Title: CDK9 (Cyclin-dependent kinase 9), Homo sapiens (entries 1 to 290 of 581)

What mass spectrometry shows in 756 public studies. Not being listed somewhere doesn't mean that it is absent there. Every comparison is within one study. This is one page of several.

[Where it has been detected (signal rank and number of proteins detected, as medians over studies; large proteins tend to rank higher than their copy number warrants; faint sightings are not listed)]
- BE(2)-C cells	#430 of 7400 (1 study)
- temporal lobe	#790 of 3800 (1 study)
- Flp-In T-REx 293 cells	#1200 of 8300 (1 study)
- H460 cells	#1200 of 6500 (1 study)
- RMG-1 cells	#780 of 2500 (1 study)
- occipital cortex	#970 of 3800 (1 study)
- NIH:OVCAR-3 cells	#1100 of 4900 (1 study)
- H1299 cells	#1400 of 7300 (3 studies, 1000 to 1700)
- coronary artery smooth muscle cells	#1100 of 3800 (1 study)
- telencephalic organoids	#1300 of 5900 (1 study)
- A2780 cells	#1500 of 7300 (3 studies, 1300 to 1500)
- lymphoma cell lines	#1700 of 9100 (1 study)
- hESC-derived organoids	#1600 of 7200 (1 study)
- DU145 cells	#1500 of 6200 (2 studies, 1400 to 1600)
- DAOY cells	#1500 of 5900 (2 studies, 1100 to 1900)
- pancreatic islets	#1500 of 5800 (2 studies, 850 to 2200)
- HD-MB03 cells	#1300 of 4300 (2 studies, 840 to 1800)
- parietal cortex	#1300 of 3700 (1 study)
- MAST109 cells	#2000 of 8700 (1 study)
- neural stem cells	#1900 of 8400 (2 studies, 1700 to 2200)
- NCI-H929 cells	#1900 of 8500 (1 study)
- N/TERT-1 keratinocytes	#1800 of 6900 (1 study)
- VL-17A cells	#1700 of 6100 (1 study)
- prostate tumor xenograft	#840 of 1500 (1 study)
- EGI-1 cells	#1700 of 5800 (1 study)
- OVCAR-3 cells	#2000 of 8700 (2 studies, 1800 to 2200)
- Merkel cell carcinoma xenograft tumor (Homo sapiens with Mus musculus)	#2300 of 11000 (1 study)
- ES-2 cells	#1600 of 4800 (1 study)
- IMR-90 cells	#1900 of 7500 (1 study)
- NCI-H23 cells	#1800 of 6100 (2 studies, 1700 to 1800)
- KMS-34 cells	#1600 of 4700 (1 study)
- LUHMES cells	#1600 of 4700 (2 studies, 1500 to 1700)
- NB1 cells	#2100 of 8300 (2 studies, 1800 to 2400)
- SW620 cells	#1900 of 6800 (3 studies, 1800 to 4700)
- melanoma	#2000 of 7300 (3 studies, 1300 to 3700)
- KM12SM cells	#1900 of 6700 (1 study)
- KCNR cells	#2200 of 8700 (1 study)
- RD cells (Homo sapiens with Enterovirus A71)	#1200 of 2600 (1 study)
- OPM-2 cells	#2200 of 8100 (1 study)
- iPSC-derived neuronal cells	#2100 of 7600 (1 study)
- Mast97 cells	#2200 of 8700 (1 study)
- neural progenitor cells	#2000 of 7300 (3 studies, 1400 to 2600)
- HMy2.C1R cells	#2100 of 7700 (1 study)
- EA.hy926 cells	#2100 of 7900 (2 studies, 1900 to 2400)
- colon cancer cells	#1900 of 6100 (1 study)
- TEX cells	#2000 of 6800 (1 study)
- SNU-423 cells	#2000 of 6600 (1 study)
- JHOC-5 cells	#2100 of 6900 (2 studies, 1600 to 2500)
- IGROV1 cells	#1800 of 5200 (1 study)
- cardiac organoids	#1600 of 3900 (1 study)
- ovarian clear cell carcinoma cells	#2000 of 6100 (1 study)
- embryonic stem cells	#2100 of 7200 (5 studies, 1900 to 3200)
- Jurkat cells	#2000 of 6300 (16 studies, middle half 1600 to 2400)
- T-ALL cells	#2200 of 7500 (1 study)
- MV4-11 cells	#2000 of 6300 (6 studies, 1400 to 3300)
- granulosa cells	#1900 of 5700 (1 study)
- pluripotent stem cells	#1900 of 5600 (1 study)
- HCT116 cells	#1900 of 5600 (30 studies, middle half 1800 to 2300)
- NALM-6 cells	#2300 of 8100 (1 study)
- exocrine pancreas	#2000 of 5800 (2 studies, 900 to 3000)
- SK-MEL-147 cells	#2300 of 8000 (1 study)
- HEL cells	#1900 of 5500 (1 study)
- cervical squamous cell carcinoma cells	#2100 of 6300 (1 study)
- CD4+ T cells	#1900 of 5200 (4 studies, 1200 to 2600)
- SCaBER cells	#1900 of 5400 (1 study)
- prostate cancer cells	#2400 of 8400 (2 studies, 2400 to 2500)
- T2 cells	#1800 of 4700 (1 study)
- iPSC-derived cardiomyocytes	#2100 of 6200 (5 studies, 1600 to 4100)
- induced pluripotent stem cells	#2300 of 7700 (15 studies, middle half 2100 to 2800)
- CD4+ CAR-T cells	#1900 of 5100 (1 study)
- A431 cells	#2400 of 8000 (2 studies, 2000 to 2900)
- conventional CD4+ T cells	#1500 of 3000 (1 study)
- medulloblastoma tumor	#2500 of 8300 (1 study)
- Ishikawa cells	#2000 of 5400 (2 studies, 1800 to 2200)
- HEK293A cells	#1800 of 4400 (1 study)
- MCF-7 cells	#2200 of 6400 (20 studies, middle half 1800 to 3000)
- K029A cells	#2200 of 6600 (1 study)
- HEK293 Flp-In cells	#2500 of 8400 (1 study)
- LNCaP cells	#2200 of 6300 (5 studies, 1600 to 2200)
- MEL202 R625G-DEG cells	#2400 of 7900 (1 study)
- KYSE-270 cells	#2500 of 8300 (1 study)
- appendix	#1200 of 2000 (1 study)
- regulatory T cells	#1500 of 3100 (1 study)
- Ramos cells	#2300 of 6600 (3 studies, 300 to 2400)
- imBMEP-A cells	#1600 of 3500 (1 study)
- 1321N1 cells	#2900 of 11000 (1 study)
- SH-SY5Y cells	#2400 of 7500 (12 studies, middle half 2100 to 2700)
- low-grade serous ovarian cancer cells	#1600 of 3400 (1 study)
- EBC-1 cells	#2400 of 7100 (1 study)
- KM12C cells	#2300 of 6800 (1 study)
- pancreatic cancer cells	#2200 of 6300 (3 studies, 2000 to 3300)
- LS180 cells	#3000 of 11000 (1 study)
- induced neurons	#2400 of 7000 (4 studies, 1900 to 3100)
- H441 cells	#2500 of 7700 (2 studies, 2300 to 2700)
- MEG-01 cells	#2400 of 7300 (2 studies, 1800 to 3000)
- fibroblasts (Homo sapiens with Human betaherpesvirus 5)	#2400 of 6900 (1 study)
- U-87 MG cells	#2500 of 7400 (3 studies, 1500 to 3700)
- SK-N-BE(2) cells	#2300 of 6600 (2 studies, 1800 to 2900)
- T-REx-293 cells	#2400 of 7100 (2 studies, 2400 to 2500)
- bronchial epithelial cells	#1800 of 3700 (1 study)
- CD8+ CAR-T cells	#2300 of 6400 (1 study)
- hematopoietic stem cells	#1700 of 3500 (1 study)
- LNCaP AI cells	#2400 of 6700 (1 study)
- HSC-6 cells	#1700 of 3200 (1 study)
- RERF-LC-KJ cells	#1700 of 3300 (1 study)
- JeKo-1 cells	#2200 of 5500 (1 study)
- cultured cancer cells	#2700 of 8300 (1 study)
- A375 cells	#2300 of 5900 (12 studies, middle half 2000 to 2500)
- Burkitt lymphoma tumor	#2100 of 4900 (1 study)
- PSN1 cells	#2800 of 8900 (1 study)
- HEK293 cells	#2500 of 6800 (37 studies, middle half 2200 to 2800)
- OCI-AML2 cells	#2200 of 5200 (2 studies, 1400 to 2900)
- urothelial tumoroids	#1900 of 3800 (1 study)
- LS1034 cells	#2700 of 7900 (1 study)
- U2OS cells	#2500 of 6500 (14 studies, middle half 2000 to 3000)
- PC-3 cells	#2300 of 5800 (10 studies, middle half 2100 to 2700)
- trophectoderm-like cells	#2800 of 8600 (1 study)
- MCF10A cells	#2500 of 6800 (6 studies, 1400 to 3300)
- MDA-MB-435 cells	#1400 of 2000 (1 study)
- HCT-15 cells	#2300 of 5900 (2 studies, 1500 to 3200)
- lung endothelial cells	#2800 of 8500 (1 study)
- blood outgrowth endothelial cells	#2800 of 8300 (1 study)
- RD cells	#2700 of 7700 (2 studies, 2300 to 3000)
- aortic endothelial cells	#2900 of 8600 (1 study)
- intrahepatic cholangiocarcinoma cell lines	#1600 of 2700 (1 study)
- iPSC-derived neural cells	#2800 of 8300 (1 study)
- 1BR3-hTERT cells	#2700 of 7400 (1 study)
- HL-60 cells	#2300 of 5700 (3 studies, 1000 to 2900)
- HT-29 cells	#2800 of 8300 (4 studies, 2500 to 4000)
- PEO1 cells	#2500 of 6300 (1 study)
- K562 cells	#2400 of 6200 (19 studies, middle half 1800 to 3000)
- OVSAHO cells	#2200 of 5000 (1 study)
- LGG275 astrocytoma cells	#2300 of 5300 (1 study)
- LP-1 cells	#2800 of 8100 (1 study)
- MFM223 and MDA-MB-231 cells	#2600 of 6900 (1 study)
- neurons	#2400 of 5800 (1 study)
- colon organoids	#2700 of 7500 (1 study)
- iPSC-derived cardiac cells	#2600 of 6800 (1 study)
- limbal epithelial stem cells	#2000 of 4100 (1 study)
- brain endothelial cells	#2900 of 8500 (1 study)
- KM12 cells	#2300 of 5500 (2 studies, 1700 to 2900)
- AC16 cells	#2500 of 6500 (2 studies, 2200 to 2900)
- HAP1 cells	#2700 of 7100 (10 studies, middle half 2200 to 3200)
- Ewing sarcoma cells	#2700 of 7300 (1 study)
- kidney endothelial cells	#3000 of 8500 (1 study)
- HEK293T cells	#2400 of 5700 (37 studies, middle half 1800 to 2800)
- HFF-1 cells	#2700 of 7200 (2 studies, 1900 to 3500)
- HepaRG cells	#1500 of 2200 (1 study)
- SW480 cells	#2700 of 6900 (7 studies, 1000 to 4900)
- iPSC-derived endothelial cells	#2600 of 6700 (1 study)
- CHME3 cells	#2000 of 3800 (1 study)
- A375R cells	#2400 of 5600 (1 study)
- NLF cells	#1900 of 3600 (1 study)
- OECM-1 cells	#2700 of 6700 (1 study)
- urothelial tumor cells	#2000 of 3700 (1 study)
- iPSC-derived astrocytes	#2700 of 6800 (2 studies, 2100 to 3300)
- stem cell-derived cerebral organoids	#2500 of 5600 (1 study)
- dermal microvascular endothelial cells	#2700 of 6700 (2 studies, 2100 to 3300)
- 451Lu cells	#2100 of 4000 (1 study)
- liver endothelial cells	#3000 of 8400 (1 study)
- RKO cells	#2500 of 5600 (8 studies, middle half 2000 to 2600)
- colon goblet cells	#2700 of 6800 (1 study)
- DLD-1 cells	#2300 of 4600 (7 studies, 1200 to 2500)
- giant cell tumor of bone cells	#2800 of 7000 (1 study)
- PeTa cells	#2000 of 3700 (1 study)
- iPSC-derived dopaminergic neurons	#3100 of 8800 (1 study)
- double-positive cells	#2500 of 5800 (1 study)
- HT-1080 cells	#2400 of 5000 (5 studies, 1400 to 3000)
- QBI-293 cells	#2800 of 7000 (1 study)
- RPMI-8226 cells	#2600 of 6200 (2 studies, 2600 to 2700)
- AGS cells	#2400 of 5300 (3 studies, 2200 to 2500)
- cardiac endothelial cells	#3100 of 8400 (1 study)
- OCI-Ly1 cells	#3000 of 7900 (1 study)
- JJN-3 cells	#3100 of 8400 (1 study)
- MKL-1 cells (Homo sapiens with Merkel cell polyomavirus)	#2100 of 3900 (1 study)
- NCI-H1568 cells	#2800 of 7200 (1 study)
- SK-MEL-28 cells	#3500 of 11000 (1 study)
- fibroblasts (Homo sapiens with human cytomegalovirus)	#2700 of 6600 (1 study)
- OV81.2 cells	#2900 of 7200 (1 study)
- NBL-S cells	#2100 of 3900 (1 study)
- ERα-CALUX cells	#2300 of 4700 (1 study)
- induced hepatocytes	#2600 of 5900 (1 study)
- 22Rv1 cells	#2500 of 5200 (7 studies, 1600 to 3000)
- SK-MEL-2 cells	#2800 of 6600 (1 study)
- NCI-H660 cells	#3300 of 9500 (1 study)
- SU.86.86 cells	#3000 of 7900 (1 study)
- WaGa cells (Homo sapiens with Merkel cell polyomavirus)	#2200 of 4200 (1 study)
- iPS cells	#2300 of 4300 (3 studies, 2100 to 2300)
- HUVEC	#3000 of 7500 (4 studies, 2700 to 4100)
- MOLM-13 cells	#3000 of 7600 (2 studies, 2700 to 3300)
- THP-1 cells	#2700 of 6000 (11 studies, middle half 2100 to 3100)
- SNU-C5 cells (Homo sapiens with Escherichia coli)	#3300 of 9100 (1 study)
- BT-474 cells	#2600 of 5800 (4 studies, 2200 to 3200)
- bladder cancer cell lines	#2400 of 4900 (1 study)
- leukemic stem/progenitor cells	#3100 of 7800 (1 study)
- VCaP cells	#2800 of 6300 (2 studies, 2500 to 3000)
- cerebral organoids	#2900 of 6800 (5 studies, 2600 to 4000)
- mammary epithelial and breast cancer cell lines	#2300 of 4300 (1 study)
- A549 cells	#2900 of 6900 (21 studies, middle half 2200 to 3200)
- KURAMOCHI cells	#2500 of 5100 (1 study)
- HepG2 cells	#2800 of 6400 (18 studies, middle half 2500 to 3300)
- T cells	#2300 of 4200 (6 studies, 1500 to 3300)
- dentate gyrus	#2500 of 4900 (1 study)
- OMM2.3 cells	#2000 of 3300 (1 study)
- Huh7 cells (Homo sapiens with SARS coronavirus)	#2800 of 6500 (1 study)
- BLM cells	#3100 of 7700 (1 study)
- SCC-25 cells	#2000 of 3300 (1 study)
- T47D cells	#2500 of 5200 (6 studies, 1400 to 3100)
- CaOV3 cells	#2500 of 5000 (1 study)
- cancer cell lines	#2900 of 6600 (1 study)
- KM12L4a cells	#2700 of 5600 (1 study)
- brain organoids (Homo sapiens with Oropouche virus)	#2600 of 5200 (1 study)
- Flp-In 293 cells	#3100 of 7700 (1 study)
- CHLA-266 cells	#1900 of 2700 (1 study)
- LPS141 cells	#2900 of 6600 (1 study)
- SNU-C5 cells	#3200 of 8000 (1 study)
- MDA-MB-415 cells	#2300 of 4000 (1 study)
- MD55A3 cells	#3100 of 7700 (1 study)
- LM2 cells	#3100 of 7400 (1 study)
- mobilized peripheral blood CD34+ cells	#3300 of 8300 (1 study)
- Hep3B2.1-7 cells	#2900 of 6600 (1 study)
- SCC61 cells	#2100 of 3300 (1 study)
- OKF6/TERT1 cells	#2300 of 4100 (1 study)
- ML-2 cells	#2700 of 5800 (1 study)
- Huh7 cells	#3100 of 7400 (9 studies, middle half 2700 to 3600)
- SUP-T1 cells	#1900 of 2700 (2 studies, 1600 to 2200)
- lung adenocarcinoma cells	#3000 of 7100 (2 studies, 1500 to 4600)
- Kasumi-1 cells	#2400 of 4500 (3 studies, 2000 to 3300)
- AMO-1 cells	#2600 of 5300 (1 study)
- HFFF-TERT fibroblasts (Homo sapiens with Human betaherpesvirus 5)	#3000 of 7000 (2 studies, 3000 to 3100)
- spleen	#2100 of 3200 (1 study)
- medulloblastoma	#3200 of 7700 (2 studies, 2400 to 4000)
- UM-UC-3 cells	#2600 of 5200 (1 study)
- SKOV3-IP1 cells	#2900 of 6300 (1 study)
- MCF7 and T47D cells	#3200 of 7400 (1 study)
- iPSC-derived neurons	#3000 of 6800 (6 studies, 1900 to 4000)
- tonsil	#2200 of 3600 (2 studies, 1400 to 3000)
- MRC-5 cells	#2200 of 3500 (1 study)
- A673 cells	#2800 of 5900 (2 studies, 2500 to 3100)
- SCC13 cells	#2400 of 4400 (1 study)
- SaOS-2 cells	#2700 of 5400 (2 studies, 2100 to 3400)
- HPB-ALL cells	#2100 of 3200 (1 study)
- ACHN cells	#2200 of 3400 (1 study)
- enteroids	#3000 of 6300 (1 study)
- OV231 cells	#3100 of 7200 (1 study)
- hTERT RPE-1 cells	#3300 of 7800 (2 studies, 2400 to 4100)
- A549 cells (Homo sapiens with Simian adenovirus Y25 with Severe acute respiratory syndrome coronavirus 2)	#3000 of 6400 (1 study)
- Huh7 cells (Homo sapiens with MERS coronavirus)	#3100 of 6900 (1 study)
- stem cell-derived islets	#2600 of 4700 (1 study)
- ABC-1 cells	#2200 of 3300 (1 study)
- colorectal cancer organoids	#3000 of 6300 (2 studies, 2500 to 3400)
- A549-ACE2 cells (Homo sapiens with Severe acute respiratory syndrome coronavirus 2)	#2700 of 5200 (3 studies)
- iPSC-derived podocytes	#2200 of 3400 (1 study)
- C-28/I2 cells	#2300 of 3800 (1 study)
- breast tumor	#2900 of 5800 (2 studies, 2700 to 3100)
- HMC3 cells	#3400 of 8100 (2 studies, 2900 to 3900)
- MDA-MB-231 cells	#2800 of 5700 (20 studies, middle half 2700 to 3300)
- SK-OV-3 cells	#2600 of 4900 (2 studies, 1900 to 3400)
- A549 cells (Homo sapiens with Human adenovirus C serotype 5)	#2800 of 5600 (1 study)
- A549 cells (Homo sapiens with Influenza A virus)	#3200 of 7100 (4 studies, 1900 to 3300)
- A549-ACE2 cells	#2700 of 5100 (3 studies, 2700 to 2800)
- tumor pericytes	#2900 of 5600 (1 study)
- Hs 578T cells	#2800 of 5500 (1 study)
- A-498 cells	#3300 of 7400 (1 study)
- LS174T cells	#3000 of 6000 (1 study)
- brain microvascular endothelial cells	#2700 of 4900 (5 studies, 2600 to 3900)
- intestinal epithelial cell monolayers	#2800 of 5500 (1 study)
- breast	#2900 of 5900 (1 study)
- SIG-M5 cells	#2900 of 5800 (1 study)
- RC-K8 cells	#3400 of 7800 (1 study)
- LOUCY cells	#2300 of 3600 (1 study)
- fibroblasts	#3300 of 7200 (2 studies, 2900 to 3600)
- iPSC-derived cardiomyocyte differentiation culture	#2600 of 4400 (1 study)
- Calu-3 cells	#3300 of 7400 (2 studies, 3100 to 3500)
- NCI-H2030 cells	#2900 of 5600 (2 studies, 2400 to 3400)
- glioma stem cells	#3600 of 8500 (2 studies, 3100 to 4100)
- MIA PaCa-2 cells	#3000 of 6100 (8 studies, middle half 2900 to 3100)
- NB4 cells	#2700 of 4900 (2 studies, 2100 to 3300)
- HEL92.1.7 cells	#3000 of 5800 (1 study)
- NT2-D1 cells	#2700 of 4800 (1 study)
- KBM-7 cells	#3400 of 7500 (1 study)
- dermal fibroblasts	#3300 of 7200 (2 studies, 3100 to 3500)
- skin tumor	#3100 of 6500 (1 study)
- peripheral blood leukemia cells	#2900 of 5600 (3 studies, 2900 to 3000)
- HPAF-II cells	#2700 of 4900 (1 study)
- bone marrow plasma cells	#3000 of 5900 (1 study)
- MO3.13 cells	#2200 of 3200 (1 study)
- TT cells	#3500 of 8100 (1 study)
- endothelial colony forming cells	#3600 of 8300 (1 study)
- naive T cells	#2900 of 5400 (1 study)